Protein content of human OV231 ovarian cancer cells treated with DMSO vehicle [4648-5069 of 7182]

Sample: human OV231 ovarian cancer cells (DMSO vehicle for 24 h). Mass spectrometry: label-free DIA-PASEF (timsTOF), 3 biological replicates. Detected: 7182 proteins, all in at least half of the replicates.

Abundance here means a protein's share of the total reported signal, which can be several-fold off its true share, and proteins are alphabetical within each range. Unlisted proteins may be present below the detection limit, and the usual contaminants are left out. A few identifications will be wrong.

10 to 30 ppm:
ABCB8; ACAD10; ACTR5; ACY1; ADCY3; ADCY9; ADD3; ADISSP; AFAP1L2; AFDN; AKT1S1; ALDH16A1; AMACR; ANAPC10; ANAPC2; ANKMY2; ANKRD13A; ANKRD50; ANKS1A; ARAF; ARB2A; ARFGAP3; ARFGEF1; ARHGEF7.
ARID4A; ARID5B; ARMC6; ARMCX2; ARNT; ARRDC1; ARSK; ASCC3; ASPHD2; ATAD5; B4GALT5; BAG4; BAG5; BANP; BCAM; BCL2L1; BCL7C; BDH2; BIRC6; BLTP3B; BMPR1A; BOLA1; BORCS7; BRWD1.
BTN2A1; C12orf57; C3; C5orf24; CAMSAP2; CAPN7; CASP6; CC2D1B; CCNB1; CCNB2; CCNL2; CD109; CD47; CDCA5; CDK7; CDS1; CENPU; CEP131; CEP170; CEP350; CEP78; CERT1; CFAP418; CHMP2B.
CHUK; CIB1; CIR1; CKAP2L; CKS1B; CLASP2; CLCN6; CLEC11A; CLK4; CLP1; CNOT10; CNOT9; COASY; COBL; COG6; COG8; COL18A1; COL6A1; COMMD5; COQ10B; CORO1A; CORO7; COX17; CPQ.
CPS1; CRK; CTBS; CWF19L1; CWF19L2; DCAF8; DCP1A; DCPS; DCUN1D1; DDAH1; DDI2; DENND11; DERA; DFFA; DGKE; DHFR; DHTKD1; DIS3L2; DMAC2L; DNLZ; DPP9; DPY19L3; DRAP1; DROSHA.
DSN1; DYNLRB1; DYRK1A; E4F1; EGLN1; EHD2; EIF2B5; ELL; ELMO2; ENSA; ENTPD4; ENTPD6; EPHB4; EPN1; ERBB2; ERCC4; EVPL; EXOC5; EXOC8; FAM114A1; FANCI; FARP2; FASTKD1; FBXL6.
FBXO22; FGFR1OP2; FHL1; FHOD1; FMNL1; FNBP1L; FOCAD; FOSL1; FSCN1; GCAT; GDI1; GDPD1; GGT1/GGT2P; GIT1; GLMN; GMFB; GMPPA; GNPDA1; GNPDA2; GNPNAT1; GORASP1; GPKOW; GSTM1; GTF2E1.
GUF1; GUSB; GZF1; HAUS6; HAUS8; HELZ2; HERC4; HLA-E; HMG20B; HPD; HPS3; HTATSF1; HTT; IBA57; ICE1; IFI30; IGBP1; ILRUN; INO80; INSR; IRF3; ITPRIP; JADE1; KCMF1.
KDM5C; KIF11; KIF15; KLC2; KLC4; KLHDC4; KLHL12; KLHL9; KNTC1; LAMB1; LANCL2; LARP1B; LLGL1; LPCAT4; LPL; LTN1; LUZP1; MAN2A2; MANSC1; MAP7D1; MAP7D3; MARCHF6; MBD2; MBTPS2.
MCL1; MCTP2; MED24; MED29; METTL15; METTL5; MICOS10; MIS18A; MMAA; MOCOS; MON1B; MON2; MORC2; MPP2; MRPL52; MRS2; MTCL2; MTFR2; MTHFS; MTMR6; MUS81; MVD; NAA25; NAB2.
NACC1; NBN; NCAPD3; NCDN; NCK1; NDC80; NEK7; NEK9; NFKB1; NFYC; NHEJ1; NIPSNAP3B; NMI; NOL3; NSL1; NSMCE2; NT5DC1; NUBPL; NUDT3; OSBPL5; PAAF1; PAK4; PANK4; PATL1.
PCLO; PCYT2; PDCD7; PDZD11; PEA15; PEG10; PHF20L1; PIGQ; PIH1D1; PIMREG; PITPNA; PLPP1; PLS1; PMM2; POLB; POLD2; POLR3B; POLR3H; POSTN; PPP1R12C; PPP2R2D; PPP2R5D; PPP3CA; PRCC.
PRKACB; PRKRIP1; PTPN23; PTPN9; PTPRK; PTRHD1; PYM1; RAB36; RABEPK; RB1; RBM33; RC3H1; RCE1; RFTN1; RIDA; RIGI; RIOX1; RMND5A; ROCK1; RPS6KB1; RSAD1; RTF2; RUFY3; RXRB.
S100A2; SAMD4B; SBNO1; SCYL1; SEC61A2; SEPHS1; SERINC3; SERPINF1; SETX; SFN; SFXN5; SGMS1; SH2D4A; SIAE; SIRT5; SIRT7; SKP2; SLC2A6; SLC31A1; SLC7A6; SLU7; SMAD2; SMAD4; SMPDL3B.
SNX8; SPECC1; SPG11; SPICE1; SPRYD7; SREBF1; SRGAP2; SSBP1; STAT3; STK4; TAF1; TAF5; TAF7; TBC1D10B; TBC1D31; TBK1; TCF4; TELO2; THYN1; TK2; TMEM120B; TMEM186; TMEM35B; TMEM59.
TMEM62; TOPBP1; TOR2A; TPP1; TPRG1L; TRAF4; TRAPPC1; TRIM29; TRIM3; TRIM5; TRIM56; TRIM59; TRPM7; TSKU; TTC28; TTF1; TUBB3; TUBD1; TYW5; UBE2R2; UBE2Z; UBE3C; UBL3; UBL7.
UBLCP1; UBN1; UNC119B; URI1; USF1; USP32; VAC14; VPS11; VPS28; VPS33B; VPS35L; WAPL; WASHC2C; WDHD1; WDR26; WDR59; WDR70; WNK1; WRN; XIAP; YJU2B; YTHDC2; ZBTB11; ZBTB17.
ZBTB21; ZC3H8; ZCCHC7; ZFC3H1; ZFYVE21; ZKSCAN8; ZMIZ1; ZMYM2; ZNF324/ZNF324B; ZNF460; ZNF740; ZNF746; ZNHIT6; ZNRD2.